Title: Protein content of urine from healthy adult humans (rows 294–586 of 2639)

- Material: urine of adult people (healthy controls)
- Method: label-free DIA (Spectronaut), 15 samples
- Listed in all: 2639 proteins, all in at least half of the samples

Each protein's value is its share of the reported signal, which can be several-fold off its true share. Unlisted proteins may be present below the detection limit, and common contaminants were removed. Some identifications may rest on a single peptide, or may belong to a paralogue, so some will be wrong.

- CPN2: 0.036%
- GLB1: 0.036%
- KCT2: 0.036%
- SDC4: 0.036%
- PTMA: 0.036%
- CNTFR: 0.036%
- HEG1: 0.035%
- MYOC: 0.035%, detected in 13 of 15
- SPARCL1: 0.035%
- B4GAT1: 0.035%
- DBI: 0.035%
- NENF: 0.035%
- A0A5C2G8C6 IGL c56_light_IGKV3D-20_IGKJ4: 0.035%
- CREB3L2: 0.034%, detected in 11 of 15
- A0A5C2G1A8 IGL c2330_light_IGKV3-20_IGKJ3: 0.034%
- COL18A1: 0.034%
- GP6: 0.034%
- A0A5C2G8T5 IGL c225_light_IGKV3-15_IGKJ4: 0.034%
- CP: 0.033%
- CEL: 0.033%
- B4DJQ8 Dipeptidyl peptidase 1: 0.033%
- GPX3: 0.033%
- ANXA2: 0.033%
- COLEC12: 0.033%
- NCAN: 0.033%
- A0A7S5C300 IGH c2420_heavy_IGHV3-43_IGHD5-12_IGHJ1: 0.033%
- A0A5C2GEA7 IG c1314_heavy_IGHV3-23_IGHD3-10_IGHJ4: 0.033%
- EVPL: 0.033%, detected in 12 of 15
- A0A5C2FZ22 IGL c517_light_IGKV1-39_IGKJ2: 0.033%
- A0A5C2GI34 IG c798_light_IGKV1-5_IGKJ2: 0.032%, detected in 9 of 15
- SIRPA: 0.032%
- C4B: 0.032%
- A0A5C2FW14 IGL c376_light_IGKV3-15_IGKJ3: 0.032%
- A0A5C2FWC1 IGL c1388_light_IGKV3-20_IGKJ2: 0.032%, detected in 9 of 15
- A0A5C2GN85 IG c1200_light_IGKV2D-28_IGKJ5: 0.032%
- A0A5C2GJQ5 IG c477_light_IGLV1-40_IGLJ3: 0.032%
- EFNB1: 0.032%
- CD74: 0.032%
- S100A6: 0.031%
- CPQ: 0.031%
- QSOX1: 0.031%
- GSTP1: 0.031%
- PODXL: 0.031%
- DMKN: 0.031%
- A0A5C2GUE5 IG c1144_light_IGKV1-5_IGKJ4: 0.031%, detected in 14 of 15
- APOH: 0.03%
- CTBS: 0.03%
- A0A5C2FX01 IGL c726_light_IGKV1D-39_IGKJ1: 0.03%
- A0A5C2FV30 IGL c871_light_IGKV3-20_IGKJ1: 0.03%
- TMEM256: 0.03%
- RTN4RL2: 0.03%
- HMCN1: 0.03%
- LPA: 0.03%
- A0A5C2GB30 IGH + IGL c402_light_IGKV1-9_IGKJ5: 0.03%, detected in 14 of 15
- HBEGF: 0.029%
- CD84: 0.029%
- B3KSS4 cDNA FLJ36858 fis, clone ASTRO2015185, highly similar to POLIOVIRUS RECEPTOR: 0.029%
- SORCS2: 0.029%
- CTSB: 0.029%
- A0A5C2GFN4 IGL c199_light_IGKV3D-20_IGKJ2: 0.029%
- CILP2: 0.028%
- KLHL42: 0.028%, detected in 8 of 15
- A0A5C2GB33 IGH + IGL c476_heavy_IGHV3-74_IGHD3-10_IGHJ4: 0.028%, detected in 14 of 15
- OPCML: 0.028%
- CUTA: 0.028%
- PGLYRP2: 0.028%
- FABP1: 0.028%
- GSTA2: 0.028%
- SUSD2: 0.028%
- A0A5C2GBL7 IGL c3793_light_IGKV3-20_IGKJ3: 0.028%
- NECTIN2: 0.027%
- A0A5C2FZE7 IGL c1045_light_IGKV3-20_IGKJ1: 0.027%
- H1-4: 0.027%
- ACTA1: 0.027%
- PTPRJ: 0.027%
- A0A5C2G9G4 IGH + IGL c148_heavy_IGHV3-48_IGHD3-10_IGHJ4: 0.027%
- PRDX6: 0.027%
- CDHR5: 0.026%
- MCAM: 0.026%
- ACVR1B: 0.026%
- P0DOX2 Immunoglobulin alpha-2 heavy chain: 0.026%
- GAPDH: 0.026%
- HEXB: 0.026%
- BHMT: 0.026%
- DPP7: 0.026%
- GLRX: 0.026%
- VTN: 0.026%
- A0A5C2GA61 IGL c282_light_IGKV3D-20_IGKJ1: 0.026%, detected in 14 of 15
- A0A5C2FX48 IGL c806_light_IGKV1-5_IGKJ2: 0.026%
- CFI: 0.026%
- RDX: 0.026%
- A0A5C2GB62 IGH + IGL c315_light_IGKV3-15_IGKJ2: 0.026%
- H1-5: 0.025%
- PDCD1LG2: 0.025%
- CDH11: 0.025%
- BTD: 0.025%
- B2R582 cDNA, FLJ92374, highly similar to Homo sapiens C-type lectin domain family 3, member B (CLEC3B), mRNA: 0.025%
- S100A11: 0.025%
- FXYD2: 0.025%
- LEAP2: 0.024%
- GPC3: 0.024%
- HSPB1: 0.024%
- A0A5C2G0K9 IGL c2662_light_IGKV3-15_IGKJ1: 0.024%
- SDCBP: 0.024%
- A0A5C2FW17 IGL c1012_light_IGKV1-5_IGKJ1: 0.024%
- PGK1: 0.024%
- RNASET2: 0.024%
- CPE: 0.024%
- CSTB: 0.024%
- LDHB: 0.024%
- LY6D: 0.024%
- CDHR2: 0.024%
- ANGPTL2: 0.024%
- A0A5C2FU34 IGL c74_light_IGKV3-20_IGKJ4: 0.024%
- A0A5C2GSF4 IG c321_light_IGKV3-15_IGKJ4: 0.024%
- A0A5C2G3F9 IGL c3692_light_IGKV1D-39_IGKJ1: 0.024%, detected in 14 of 15
- SERPINC1: 0.023%
- A0A5C2GN22 IG c180_light_IGKV3-20_IGKJ3: 0.023%
- B3KX75 cDNA FLJ44930 fis, clone BRAMY3015549, highly similar to Neural cell adhesion molecule L1-like protein: 0.023%
- SOD3: 0.023%
- DDAH2: 0.023%
- A0A5C2FWZ4 IGL c65_light_IGKV3-20_IGKJ5: 0.023%
- A0A5C2G229 IGL c2506_light_IGKV1-33_IGKJ4: 0.023%
- A0A5C2FZN1 IGL c2478_light_IGKV1D-33_IGKJ3: 0.023%
- A0A5C2G2B6 IGL c3292_light_IGLV2-23_IGLJ2: 0.023%
- PLG: 0.023%
- BSG: 0.023%
- CD9: 0.023%
- ENDOD1: 0.023%
- GASK1B: 0.023%
- CHGA: 0.023%
- BCAM: 0.023%
- SGCA: 0.023%
- APOE: 0.022%
- A0A5C2GB67 IGH + IGL c442_light_IGKV2-28_IGKJ2: 0.022%, detected in 13 of 15
- A0A5C2G2D0 IGL c3431_light_IGKV3-20_IGKJ3: 0.022%
- A0A5C2G445 IGL c1073_light_IGKV1-5_IGKJ2: 0.022%
- AHCY: 0.022%
- DSC2: 0.022%
- A0A5C2GIP2 IG c31_light_IGLV2-14_IGLJ1: 0.022%
- A0A5C2FX56 IGL c175_light_IGKV3-11_IGKJ4: 0.022%
- IFT56: 0.022%, detected in 13 of 15
- A0A5C2GCC8 IGL c381_light_IGKV1D-33_IGKJ5: 0.022%, detected in 14 of 15
- H2BC12/H2BC12L/H2BC5: 0.022%
- WBP11: 0.022%, detected in 10 of 15
- A0A5C2GLG3 IG c1011_light_IGKV3-20_IGKJ5: 0.022%
- PCDH1: 0.022%
- B7Z1Z5 cDNA FLJ57258, highly similar to Neurotrimin: 0.022%
- B4DVA7 Beta-hexosaminidase: 0.022%
- RALGAPB: 0.022%, detected in 14 of 15
- PRDX1: 0.021%
- CLEC4G: 0.021%
- SIRPB1: 0.021%
- EIF6: 0.021%
- SERPINA4: 0.021%
- MADCAM1: 0.021%
- MME: 0.021%
- GLTPD2: 0.021%, detected in 13 of 15
- PROZ: 0.021%
- FCN2: 0.021%, detected in 14 of 15
- TMSB10: 0.021%
- CHMP1B: 0.021%
- CD7: 0.021%
- PPIA: 0.021%
- A0A5C2GJZ3 IG c968_light_IGLV9-49_IGLJ3: 0.021%
- COCH: 0.021%
- GAS1: 0.021%
- PCDHGC3: 0.021%
- PDGFB: 0.021%
- IGLV2-18: 0.021%
- A0A5C2GZG9 IG c1078_light_IGKV1-27_IGKJ3: 0.021%
- DAG1: 0.021%
- CST4: 0.021%
- A0A5C2G872 IGL c220_light_IGKV1-5_IGKJ4: 0.021%
- IGFLR1: 0.02%
- CTSA: 0.02%
- DMBT1: 0.02%
- SLURP1: 0.02%
- ATP5MC1/ATP5MC3/ATP5MC2: 0.02%
- FGB: 0.02%
- A0A5C2GC49 IGH + IGL c153_light_IGKV3-20_IGKJ4: 0.02%
- PLAU: 0.02%
- A0A5C2G1G0 IGL c3128_light_IGKV3-11_IGKJ1: 0.02%
- THY1: 0.02%
- FBP1: 0.02%
- ICAM1: 0.02%
- ICAM2: 0.02%
- COL4A2: 0.019%
- A0A5C2GMJ2 IG c665_heavy_IGHV3-7_IGHD3-3_IGHJ4: 0.019%
- LRRC19: 0.019%
- FLNC: 0.019%
- OLFM4: 0.019%
- A0A5C2G597 IGL c4124_light_IGLV1-51_IGLJ2: 0.019%
- SIAE: 0.019%
- PTPRS: 0.019%
- TMEM273: 0.019%
- XYLT1: 0.019%
- TNFRSF12A: 0.019%, detected in 13 of 15
- HSPA8: 0.019%
- AQP2: 0.019%
- A0A5C2FXY6 IGL c1752_light_IGKV1D-13_IGKJ4: 0.019%
- BMPR2: 0.019%
- DAPK1: 0.019%, detected in 14 of 15
- IST1: 0.019%
- SPR1: 0.019%, detected in 14 of 15
- IFNAR2-IL10RB: 0.019%
- SGSH: 0.019%
- A0A5C2GVI3 IG c1501_light_IGKV2D-28_IGKJ3: 0.019%
- A0A5C2G1G9 IGL c2296_light_IGLV8-61_IGLJ3: 0.019%
- FZD7: 0.019%
- A0A5C2G2I1 IGL c3481_light_IGKV3D-20_IGKJ4: 0.018%
- A0A5C2G0U1 IGL c1888_light_IGKV3-15_IGKJ1: 0.018%
- RETN: 0.018%
- CEACAM5: 0.018%
- PENK: 0.018%
- A0A5C2G2G3 IGL c2770_light_IGKV1-39_IGKJ4: 0.018%
- CD300A: 0.018%, detected in 14 of 15
- A0A5C2GUT4 IG c1191_light_IGKV1-33_IGKJ2: 0.018%
- PCOLCE: 0.018%
- CALB1: 0.018%
- NECTIN4: 0.018%
- B4E1Z4 Complement factor B: 0.018%
- A0A5C2GF93 IGL c49_light_IGKV4-1_IGKJ4: 0.018%, detected in 14 of 15
- A0A5C2FXV3 IGL c1848_light_IGKV1-39_IGKJ1: 0.018%, detected in 10 of 15
- YWHAE: 0.018%
- VCAM1: 0.018%
- A0A5C2FYJ2 IGL c1300_light_IGKV3-20_IGKJ2: 0.018%
- PSCA: 0.018%, detected in 12 of 15
- MAPK1IP1L: 0.018%
- NEU1: 0.018%
- A0A5C2G0I0 IGL c2070_light_IGKV3-20_IGKJ4: 0.018%, detected in 14 of 15
- A0A5C2G366 IGL c3559_light_IGKV3-20_IGKJ1: 0.018%
- SPINK1: 0.018%
- SUSD5: 0.018%
- EMILIN1: 0.017%, detected in 11 of 15
- CYSTM1: 0.017%, detected in 14 of 15
- A0A5C2G1A5 IGL c1257_light_IGKV1D-13_IGKJ2: 0.017%
- A0A5C2GTH5 IG c855_light_IGKV3D-15_IGKJ5: 0.017%
- CRNN: 0.017%, detected in 14 of 15
- A0A5C2G2X5 IGL c3264_light_IGKV1-5_IGKJ2: 0.017%
- PRCP: 0.017%
- ACY1: 0.017%
- A0A5C2GU68 IG c1064_light_IGKV3-15_IGKJ2: 0.017%, detected in 14 of 15
- A0A5C2G6C5 IGL c3197_light_IGKV2D-29_IGKJ4: 0.017%, detected in 13 of 15
- SELENBP1: 0.017%
- A0A7T0LNG9 Immunglobulin kappa chain variable region: 0.017%
- TRAP1: 0.017%
- BNC2: 0.017%, detected in 14 of 15
- MDH1: 0.017%
- A0A5C2GRP6 IG c1384_heavy_IGHV3-23_IGHD2-8_IGHJ4: 0.017%, detected in 14 of 15
- CNTN1: 0.017%
- A0A5C2GXA1 IG c1583_light_IGKV2D-28_IGKJ2: 0.017%
- A0A7T0PY07 Immunglobulin kappa chain variable region: 0.017%
- SCPEP1: 0.017%
- NCAM1: 0.017%
- F11R: 0.017%
- CD209: 0.017%
- CPM: 0.016%
- RO60: 0.016%
- ALDOA: 0.016%
- MMRN1: 0.016%
- DSG2: 0.016%
- A0A5C2GL29 IG c265_heavy_IGHV3-74_IGHD4-23_IGHJ4: 0.016%
- IL1RN: 0.016%, detected in 14 of 15
- PKM: 0.016%
- VCAN: 0.016%
- A0A5C2G0Q5 IGL c2120_light_IGKV4-1_IGKJ1: 0.016%
- IL2RA: 0.016%
- VSIG4: 0.016%
- LCN2: 0.016%
- PECAM1: 0.016%
- SERPINF2: 0.016%
- ACT: 0.016%
- MYLK: 0.016%
- CLTRN: 0.016%
- A0A5C2GXC2 IG c1247_heavy_IGHV1-69_IGHD1-1_IGHJ6: 0.016%
- A0A5C2G5C4 IGL c2797_light_IGKV3-11_IGKJ5: 0.016%
- PLD3: 0.016%
- A0A5C2FV72 IGL c672_light_IGKV3-20_IGKJ3: 0.016%
- KIRREL1: 0.015%
- A0A5C2G026 IGL c1275_light_IGKV4-1_IGKJ2: 0.015%
- CA2: 0.015%
- AFM: 0.015%
- EPHB4: 0.015%
- FBLN5: 0.015%
- IGHG4: 0.015%
- EIF5: 0.015%
- GUSB: 0.015%
- SDC2: 0.015%
- A0A5C2GFX4 IGH + IGL c71_light_IGKV1-9_IGKJ2: 0.015%, detected in 12 of 15
- ESAM: 0.015%
- A0A5C2GJ51 IG c360_light_IGKV3-20_IGKJ2: 0.015%
- CTSL: 0.015%